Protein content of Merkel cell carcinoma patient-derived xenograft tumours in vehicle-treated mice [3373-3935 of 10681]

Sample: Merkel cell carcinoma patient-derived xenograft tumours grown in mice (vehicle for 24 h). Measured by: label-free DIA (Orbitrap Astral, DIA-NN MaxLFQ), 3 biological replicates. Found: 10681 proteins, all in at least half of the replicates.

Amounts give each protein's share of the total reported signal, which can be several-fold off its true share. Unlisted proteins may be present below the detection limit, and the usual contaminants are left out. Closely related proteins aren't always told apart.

| symbol | share (ppm) |
| --- | --- |
| SLC5A6 | 38 |
| SSBP3 | 38 |
| MAP2K6 | 38 |
| MANBAL | 38 |
| UBR5 | 38 |
| VPS28 | 38 |
| P3H1 | 38 |
| SLC35A4 | 38 |
| PIK3AP1 | 38 |
| DUSP23 | 38 |
| MELTF | 38 |
| BCKDK | 38 |
| NEK9 | 38 |
| SYNGR1 | 38 |
| ITGAV | 38 |
| KLC2 | 38 |
| UTP20 | 38 |
| MAPK14 | 38 |
| POLR2G | 38 |
| ZNF121 | 38 |
| MBD3 | 38 |
| STUB1 | 38 |
| GOLPH3L | 38 |
| MIA3 | 38 |
| ELN | 38 |
| PDIA2 | 38 |
| FAAH | 38 |
| COG4 | 38 |
| PRXL2A | 38 |
| C11orf98 | 38 |
| SNX1 | 38 |
| TCF20 | 38 |
| MSH3 | 38 |
| EPS15L1 | 38 |
| OCRL | 38 |
| DHODH | 38 |
| CAV1 | 38 |
| DNAJC5 | 38 |
| CCDC25 | 38 |
| ANGPTL2 | 37 |
| CLASP2 | 37 |
| MEF2D | 37 |
| GCLM | 37 |
| TMEM128 | 37 |
| MED16 | 37 |
| RAC3 | 37 |
| ARHGAP17 | 37 |
| ERCC2 | 37 |
| UBE2G2 | 37 |
| FAM133B | 37 |
| DSN1 | 37 |
| POLDIP2 | 37 |
| RTCA | 37 |
| DHFR | 37 |
| NUSAP1 | 37 |
| PTPRC | 37 |
| ODF2 | 37 |
| NOL6 | 37 |
| COL18A1 | 37 |
| GLCE | 37 |
| EPHB4 | 37 |
| PPM1F | 37 |
| ANKLE2 | 37 |
| ELOVL5 | 37 |
| MAGED1 | 37 |
| NAXD | 37 |
| ZYG11B | 37 |
| C5orf24 | 37 |
| GOLGB1 | 37 |
| VAMP2 | 37 |
| SYNJ1 | 37 |
| ETHE1 | 37 |
| TRAPPC12 | 37 |
| CHCHD6 | 37 |
| ZFX | 37 |
| EPS8 | 37 |
| CREBBP | 37 |
| SEC22A | 37 |
| WIPI2 | 37 |
| TIGAR | 37 |
| CHAF1A | 37 |
| CLPTM1 | 37 |
| METTL14 | 37 |
| GTF3C1 | 37 |
| INTS1 | 37 |
| MMS19 | 37 |
| MLYCD | 37 |
| MRPS24 | 37 |
| INTS6 | 37 |
| CTSA | 37 |
| COL16A1 | 37 |
| RRP36 | 37 |
| WDR36 | 37 |
| MRPL10 | 37 |
| LMAN2L | 37 |
| PCMTD2 | 37 |
| AP1M2 | 37 |
| MAP3K5 | 36 |
| LIG1 | 36 |
| DES | 36 |
| TREX1 | 36 |
| MRRF | 36 |
| SLC25A46 | 36 |
| ORC6 | 36 |
| UQCC6 | 36 |
| GPS2 | 36 |
| GK | 36 |
| DDX50 | 36 |
| CBS | 36 |
| KDM1B | 36 |
| CNOT2 | 36 |
| ZNF574 | 36 |
| MRPS15 | 36 |
| CCDC127 | 36 |
| CREB1 | 36 |
| PSMG3 | 36 |
| THAP11 | 36 |
| MED4 | 36 |
| OGA | 36 |
| ANAPC1 | 36 |
| ARHGAP35 | 36 |
| NFU1 | 36 |
| TAPBP | 36 |
| WDR37 | 36 |
| PRCP | 36 |
| METTL5 | 36 |
| LEO1 | 36 |
| NME4 | 36 |
| IGHMBP2 | 36 |
| PPP4R2 | 36 |
| CSK | 36 |
| RAB5A | 36 |
| AHDC1 | 36 |
| MAP3K4 | 36 |
| FAM210A | 36 |
| CCDC148 | 36 |
| POMP | 36 |
| SAR1B | 36 |
| HECTD4 | 36 |
| ELF2 | 36 |
| DDX3Y | 36 |
| KIAA2013 | 36 |
| SNX4 | 36 |
| ISOC2 | 36 |
| INSR | 36 |
| MRPS9 | 36 |
| CTDSPL2 | 36 |
| BRK1 | 36 |
| NKRF | 36 |
| WASF2 | 36 |
| DDX27 | 36 |
| CUTC | 36 |
| CTSB | 36 |
| GLMN | 36 |
| NOP53 | 36 |
| CLPX | 36 |
| NUDCD3 | 36 |
| VCPIP1 | 36 |
| TRAPPC9 | 36 |
| POFUT1 | 36 |
| SLC25A40 | 36 |
| EED | 36 |
| CDC16 | 35 |
| TASOR | 35 |
| CERS2 | 35 |
| RRP8 | 35 |
| E4F1 | 35 |
| PCBD1 | 35 |
| DAD1 | 35 |
| BABAM1 | 35 |
| TBP | 35 |
| YIPF4 | 35 |
| MTG2 | 35 |
| BPGM | 35 |
| NDRG3 | 35 |
| RPP40 | 35 |
| EIF4G3 | 35 |
| RAB22A | 35 |
| P4HA2 | 35 |
| GTF2H2 | 35 |
| BUB1 | 35 |
| ATRX | 35 |
| NSUN4 | 35 |
| GGA1 | 35 |
| RNF138 | 35 |
| AARS2 | 35 |
| EXOC8 | 35 |
| TRAPPC13 | 35 |
| CPQ | 35 |
| NCKIPSD | 35 |
| TBCE | 35 |
| TELO2 | 35 |
| SAAL1 | 35 |
| NPDC1 | 35 |
| LSS | 35 |
| PREPL | 35 |
| S100A10 | 35 |
| TIMM21 | 35 |
| GOLGA4 | 35 |
| FADS2 | 35 |
| KALRN | 35 |
| PPP2R1B | 35 |
| PFKM | 35 |
| LRWD1 | 35 |
| DHX37 | 35 |
| BLOC1S2 | 35 |
| BLTP2 | 35 |
| SYTL1 | 35 |
| CPSF4 | 35 |
| TWF1 | 35 |
| NLRP1 | 35 |
| CNOT11 | 35 |
| RWDD1 | 35 |
| CCDC12 | 35 |
| PTEN | 35 |
| DCTD | 35 |
| RAB3GAP1 | 35 |
| MRPL55 | 35 |
| EMSY | 35 |
| LPCAT3 | 35 |
| ZC3H13 | 35 |
| TRNAU1AP | 35 |
| FBXO46 | 35 |
| CD36 | 35 |
| SLC6A3 | 35 |
| CLUH | 35 |
| MFN1 | 35 |
| POLB | 35 |
| CCDC134 | 35 |
| POLE | 35 |
| BMS1 | 35 |
| LMBRD2 | 35 |
| ENPP4 | 35 |
| CNPY4 | 35 |
| CBR4 | 35 |
| OGN | 35 |
| RUFY1 | 35 |
| ATP6AP2 | 35 |
| POLR3A | 35 |
| ABI1 | 34 |
| CNRIP1 | 34 |
| RPP30 | 34 |
| INF2 | 34 |
| GTF2A1 | 34 |
| ERBIN | 34 |
| WNK2 | 34 |
| ATG3 | 34 |
| DHX35 | 34 |
| MCRIP1 | 34 |
| NCSTN | 34 |
| COA1 | 34 |
| NEDD4 | 34 |
| GOLGA2 | 34 |
| RNF40 | 34 |
| CCDC43 | 34 |
| PCYOX1L | 34 |
| HECTD3 | 34 |
| ZNF503 | 34 |
| ARL2 | 34 |
| ZNF384 | 34 |
| CCNT2 | 34 |
| GNE | 34 |
| RBM42 | 34 |
| ITGA7 | 34 |
| SLC29A1 | 34 |
| DHRS4 | 34 |
| PADI2 | 34 |
| CLN6 | 34 |
| AKT1S1 | 34 |
| CADM4 | 34 |
| TDRD3 | 34 |
| GORASP1 | 34 |
| FAHD2A | 34 |
| SEPHS1 | 34 |
| EZH2 | 34 |
| PHLDB2 | 34 |
| FAM76B | 34 |
| POLG | 34 |
| XPC | 34 |
| ZNF622 | 34 |
| SCAPER | 34 |
| SMAD1 | 34 |
| SNF8 | 34 |
| ATP11A | 34 |
| SEC24D | 34 |
| CRBN | 34 |
| VPS33A | 34 |
| SLC30A6 | 34 |
| COASY | 34 |
| REXO4 | 34 |
| ASMTL | 34 |
| PPP1R3E | 34 |
| ASCC1 | 34 |
| VPS45 | 34 |
| VPS36 | 34 |
| MRPL53 | 34 |
| NUP88 | 34 |
| ZNF598 | 34 |
| CRYZL1 | 34 |
| MTPN | 34 |
| SYK | 34 |
| ELP3 | 34 |
| OSBPL3 | 34 |
| MPI | 34 |
| COX15 | 34 |
| NID1 | 34 |
| MTX3 | 34 |
| MAFK | 33 |
| EXOC1 | 33 |
| FCSK | 33 |
| COLEC12 | 33 |
| METTL3 | 33 |
| DCAF13 | 33 |
| ACADSB | 33 |
| TMEM68 | 33 |
| HMCES | 33 |
| VWA5B2 | 33 |
| NEBL | 33 |
| COMMD4 | 33 |
| CNNM3 | 33 |
| ELMO2 | 33 |
| IVNS1ABP | 33 |
| TSPAN13 | 33 |
| EEA1 | 33 |
| ATP6V0A2 | 33 |
| TRAPPC11 | 33 |
| MED20 | 33 |
| MAN1A2 | 33 |
| TMPRSS11F | 33 |
| PRKCI | 33 |
| CXADR | 33 |
| NOL9 | 33 |
| GALK2 | 33 |
| SCG2 | 33 |
| HDDC2 | 33 |
| ATXN7L3B | 33 |
| RTKN | 33 |
| ZPR1 | 33 |
| GTF3C3 | 33 |
| SETX | 33 |
| CDC23 | 33 |
| PRPF39 | 33 |
| CASP2 | 33 |
| MPLKIP | 33 |
| LTBP4 | 33 |
| ZNF134 | 33 |
| BCL2L13 | 33 |
| FCF1 | 33 |
| SCN11A | 33 |
| RBMS1 | 33 |
| ISCU | 33 |
| SYF2 | 33 |
| TTN | 33 |
| RTN4RL2 | 33 |
| CTBP2 | 33 |
| MTCL3 | 33 |
| TRUB1 | 33 |
| POFUT2 | 33 |
| CORO2A | 33 |
| POLR2D | 33 |
| EPG5 | 33 |
| DOCK7 | 33 |
| NISCH | 33 |
| POP7 | 33 |
| DHX40 | 33 |
| PPIL4 | 33 |
| ACYP2 | 33 |
| YJU2 | 33 |
| DHX29 | 33 |
| CKS1B | 33 |
| SPTLC2 | 33 |
| VPS11 | 33 |
| FN3K | 33 |
| SPRTN | 33 |
| TBCEL | 33 |
| CEP250 | 32 |
| PHYHIPL | 32 |
| TYW1 | 32 |
| TRIM9 | 32 |
| CARS2 | 32 |
| GON7 | 32 |
| AFF4 | 32 |
| SORBS3 | 32 |
| VPS18 | 32 |
| GGT7 | 32 |
| FBXL20 | 32 |
| MAU2 | 32 |
| TTC1 | 32 |
| ZNF845 | 32 |
| TBC1D4 | 32 |
| FBLN5 | 32 |
| CHD2 | 32 |
| FAM120C | 32 |
| EIF4EBP2 | 32 |
| SRGAP2 | 32 |
| AKR1B10 | 32 |
| TOP3A | 32 |
| STK38 | 32 |
| RLIG1 | 32 |
| SLC4A1AP | 32 |
| CFL2 | 32 |
| ZNF730 | 32 |
| CASP8 | 32 |
| LMBR1 | 32 |
| TNIK | 32 |
| ADO | 32 |
| SRP19 | 32 |
| ITGA3 | 32 |
| S100A11 | 32 |
| TNKS1BP1 | 32 |
| TCEANC2 | 32 |
| HDAC4 | 32 |
| CCDC18 | 32 |
| RPTOR | 32 |
| ORC4 | 32 |
| MGST2 | 32 |
| TUSC3 | 32 |
| UTP11 | 32 |
| NT5C2 | 32 |
| OAT | 32 |
| HDHD3 | 32 |
| DHCR7 | 32 |
| MYCBP2 | 32 |
| TMEM9B | 32 |
| KCTD10 | 32 |
| FAM111B | 32 |
| FAM91A1 | 32 |
| DCTN4 | 32 |
| BET1L | 32 |
| PCGF6 | 32 |
| MRPL40 | 32 |
| SLC7A14 | 32 |
| KNTC1 | 32 |
| SLC16A1 | 32 |
| CHD3 | 32 |
| KAT6A | 32 |
| SLC1A5 | 32 |
| FTL | 32 |
| PLS1 | 32 |
| DSG2 | 32 |
| TIFA | 32 |
| FAM32A | 32 |
| ARHGEF16 | 32 |
| FAM234A | 32 |
| UTP25 | 31 |
| RNF220 | 31 |
| MORF4L2 | 31 |
| RAB27A | 31 |
| TRAPPC5 | 31 |
| ARB2A | 31 |
| TIMELESS | 31 |
| POLR3F | 31 |
| GOLM1 | 31 |
| FKBP11 | 31 |
| ITPK1 | 31 |
| NBEA | 31 |
| ZNF385A | 31 |
| SYAP1 | 31 |
| ISLR2 | 31 |
| OGFOD1 | 31 |
| C19orf25 | 31 |
| PLPBP | 31 |
| TXNRD3 | 31 |
| PIGW | 31 |
| MYH11 | 31 |
| OSBPL8 | 31 |
| ABHD6 | 31 |
| SLC25A13 | 31 |
| FAM20B | 31 |
| KIF20B | 31 |
| ALKBH5 | 31 |
| MTSS2 | 31 |
| SENP1 | 31 |
| NRDC | 31 |
| NOP14 | 31 |
| TRMT5 | 31 |
| HMOX2 | 31 |
| NVL | 31 |
| EBF1 | 31 |
| DDX19B | 31 |
| MACF1 | 31 |
| ELL | 31 |
| RERE | 31 |
| TRABD | 31 |
| YTHDF1 | 31 |
| ZNF160 | 31 |
| KCNT1 | 31 |
| YEATS4 | 31 |
| TEX30 | 31 |
| NTHL1 | 31 |
| GTF2E1 | 31 |
| NR3C1 | 31 |
| NOL10 | 31 |
| ERCC5 | 31 |
| EXOC5 | 31 |
| SORBS2 | 31 |
| WDR44 | 31 |
| DNAJA4 | 31 |
| LENG8 | 31 |
| ZC3H4 | 31 |
| STARD7 | 31 |
| GATB | 31 |
| MEN1 | 31 |
| LZIC | 31 |
| SNUPN | 31 |
| PRR5 | 31 |
| NCAPD2 | 31 |
| VTI1B | 31 |
| YIF1A | 31 |
| CCDC117 | 31 |
| STK39 | 31 |
| CIAO1 | 31 |
| AP3M1 | 31 |
| PALS2 | 31 |
| BRD9 | 31 |
| RABGGTA | 31 |
| SYNE1 | 31 |
| UCKL1 | 31 |
| WAPL | 31 |
| DCAF16 | 31 |
| WDR76 | 31 |
| SH3GLB2 | 31 |
| TMEM201 | 30 |
| APOB | 30 |
| PPP2R2A | 30 |
| YRDC | 30 |
| ARK2N | 30 |
| NPNT | 30 |
| VKORC1L1 | 30 |
| GALE | 30 |
| SMG8 | 30 |
| ZBTB43 | 30 |
| UIMC1 | 30 |
| TRAFD1 | 30 |
| HSD11B1 | 30 |
| TOM1 | 30 |
| RGPD4 | 30 |
| SCAI | 30 |
| AP1S1 | 30 |
| CRNKL1 | 30 |
| SSR3 | 30 |
| HSP90AB4P | 30 |
| TEX264 | 30 |
| NRDE2 | 30 |
| ZC3HC1 | 30 |
| MTHFD1L | 30 |
| FSD1L | 30 |
| ECHDC1 | 30 |
| SNX27 | 30 |
| MSTO1 | 30 |
| NUDT14 | 30 |
| GSTM5 | 30 |
| SNIP1 | 30 |
| PDK2 | 30 |
| ZNF667 | 30 |
| INTS11 | 30 |
| STK26 | 30 |
| CRTC1 | 30 |
| ACAA1 | 30 |
| TOM1L1 | 30 |
| ACBD6 | 30 |
| RPUSD4 | 30 |
| CASK | 30 |